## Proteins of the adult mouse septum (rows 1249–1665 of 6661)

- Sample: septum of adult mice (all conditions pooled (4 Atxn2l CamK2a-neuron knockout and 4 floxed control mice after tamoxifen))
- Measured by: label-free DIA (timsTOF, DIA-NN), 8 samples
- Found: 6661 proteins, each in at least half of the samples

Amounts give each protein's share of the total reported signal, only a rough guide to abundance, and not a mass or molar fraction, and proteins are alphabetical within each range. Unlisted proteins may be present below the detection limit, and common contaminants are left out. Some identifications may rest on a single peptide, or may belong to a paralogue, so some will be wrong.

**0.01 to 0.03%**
- AAMP
- ABCF2
- ABHD12
- ABL2
- ABLIM2
- ACAD8
- ACAP2
- ACAT2
- ACTN2
- ADCY5
- ADK
- AGPAT3
- AGRN
- AIMP2
- AK5
- ALAD
- ALDH4A1
- ALDH7A1
- ALPL
- ANP32E
- ANXA11
- AP1G1
- APBA1
- APBA2
- API5
- ARFGAP1
- ARGLU1
- ARHGAP35
- ARHGEF7
- ARMC1
- AS3MT
- ASTN1
- ATL3
- ATP2B4
- ATXN2
- BCAN
- BCKDHA
- BROX
- BRSK2
- BTF3
- BTF3L4
- BUB3
- C1QB
- CAB39
- CACNB1
- CACNB4
- CAMK4
- CCAR2
- CCDC177, Coiled-coil domain-containing protein 177
- CDC37
- CDC42EP4
- CELF1
- CEP170
- CHD4
- CHMP2B
- CHP1
- CISD2
- CKMT1B
- CLCN3
- CLIC1
- CLIP2
- CLNS1A
- CMPK2
- CNPY2
- CNTN2
- COL4A1
- COMMD10
- COPS8
- COQ9
- COX17
- CPNE2
- CPSF7
- CRIP1
- CSE1L
- CSK
- CSTF2
- CTNNA1
- CTNND2
- CUL1
- CUL3
- CUL4B
- CUL5
- CYLD
- DAZAP1
- DCPS
- DDX17
- DGKB
- DNAJC13
- DNAL1
- DRG2
- DST
- DYNC1I2
- EEA1
- EEF1B2
- EEF1D
- EIF2S2
- EIF2S3
- EIF3B
- EIF3E
- EIF3G
- EIF4A2
- EIF4E
- EIF5
- EIPR1
- ELOB
- ENPP2
- EPRS1
- ERH
- ERLIN2
- ERP44
- EXOC2
- EXOC4
- FAM98B
- FARP1
- FARSB
- FBXL16
- FKBP2
- FXYD1
- GANAB
- GAPVD1
- GAS7
- GCLC
- GGT7
- GLRX3
- GNG11
- GNG13
- GRHPR
- GRIN1
- GSTM2
- HDAC11
- HDLBP
- HIBCH
- HK2
- HMOX2
- HSD17B4
- HTRA1
- IARS1
- ILF3
- IQGAP1
- IQSEC2
- ITM2C
- ITPK1
- KCNIP4
- KCNMA1
- KHDRBS3
- KIF3B
- KPNA1
- KPNA3
- KSR1
- LANCL1
- LETMD1
- LGALS1
- MAPK8IP3
- MCCC1
- METAP2
- METTL7A
- MICU1
- MOBP
- MRTFB
- MSI2
- MTCH1
- MYDGF
- NAP1L4
- NCEH1
- NDUFA5
- NFS1
- NGEF
- NLN
- NOP56
- NT5C
- NT5DC3
- NUDC
- NUDT21
- NUMBL
- OGA
- OSBP
- OSBPL1A
- OSCP1
- OTUD6B
- PACSIN2
- PADI2
- PAFAH1B3
- PARD3
- PCK2
- PCYT2
- PDCD6
- PDE4B
- PDIA6
- PDK3
- PEX5L
- PFDN2
- PFDN5
- PGLS
- PGM3
- PIN1
- PIP4K2A
- PLCL1
- PLPBP
- PLXNA1
- PMM2
- POLR2M
- PPP1R12A
- PPP1R1A
- PPP1R9A
- PPP2R2A
- PPP2R5C
- PPT1
- PREP
- PRKCD
- PRKCSH
- PRPS1
- PRUNE2
- PSMD4
- PSPC1
- PTBP2
- PTMS
- PTPN5
- PTRH2
- QKI
- RAB15
- RAB3B
- RAB3GAP1
- RABGAP1
- RABGGTA
- RANBP3
- RAPGEF4
- RBM39
- RBM8A
- RBMX
- RBP1
- RHOT1
- ROGDI
- ROMO1
- RPL23
- RPLP0
- RRBP1
- RYR2
- SAE1
- SCN1B
- SCP2
- SEC13
- SEC14L2
- SEC23A
- SEC61G
- SEPTIN6
- SERPINB1
- SETD7
- SGTB
- SH3GLB1
- SHANK2
- SHANK3
- SHMT2
- SHOC2
- SIPA1L1
- SLC25A18
- SLC27A1
- SLC2A1
- SMAP1
- SMC1A
- SNCG
- SNRPE
- SNTA1
- SNX12
- SNX2
- SRGAP3
- SRI
- SRP68
- SRPRB
- STK24
- STRN
- STRN3
- STUB1
- STX7
- STXBP5L
- SUB1
- SUMO2
- SYNCRIP
- SYNRG
- TAGLN
- TARS1
- TBCB
- TCEA1
- THOP1
- THRAP3
- TIMM8A
- TIMP2
- TIPRL
- TM9SF2
- TMPO
- TNFAIP8L3
- TPD52L1
- TPM4
- TPRG1L
- TRAP1
- TSFM
- TSPAN14
- TWF1
- TWF2
- TXN
- UBE2Q1
- UBE2R2
- UBE2Z
- UBE3A
- UFC1
- UFM1
- USP15
- USP7
- VPS33A
- VPS50
- WASL
- WDR37
- WDR44
- XPO1
- YTHDF3
- ZFR
- ZNF706

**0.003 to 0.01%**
- ABHD6
- ABR
- ABRAXAS2
- ACADVL
- ACSBG1
- AHNAK
- ANLN
- APMAP
- APOO
- ARCN1
- ARHGAP21
- BCAP31
- BLVRA
- CCDC25
- CDC42BPA
- CKAP4
- CLIP1
- CLSTN1
- CNTFR
- COPA
- CRKL
- CSNK2A2
- DNAJA4
- EHBP1
- EHD4
- EIF3L
- EIF4G1
- ETFDH
- EXOC5
- FERMT2
- FNBP1
- FUNDC2
- GABBR2
- GGA1
- GLG1
- GMPR2
- GNAL
- GPRIN1
- HMGCL
- HSPE1
- ITIH2
- ITPR1
- JAKMIP3
- LRRC7
- LTA4H
- LUC7L
- MACROD1
- MANF
- MDP1
- ME3
- MFN2
- MTMR2
- MVP
- MYH11
- NAA15
- NAE1
- NDUFB7
- NEDD4
- NMT1
- NOS1
- NOVA1
- OCIAD2
- PAK2
- PCCB
- PPFIA2
- PPP1R1B
- PSMD14
- PTPRA
- PUF60
- RASGRF2
- RILPL1
- RNPS1
- RPL29
- RPS27L
- SACM1L
- SAR1A
- SAR1B
- SEC22B
- SF3B1
- SLC3A2
- SLK
- SNRPF
- SNW1
- SPTBN4
- SRSF11
- SSB
- SULT4A1
- SYT2
- TANC2
- TBC1D10B
- TIMM22
- TM9SF3
- TNIK
- TXNDC12
- UBA2
- UPF1
- USP46
- VPS13C
- VPS26C
- WDR48
- WNK2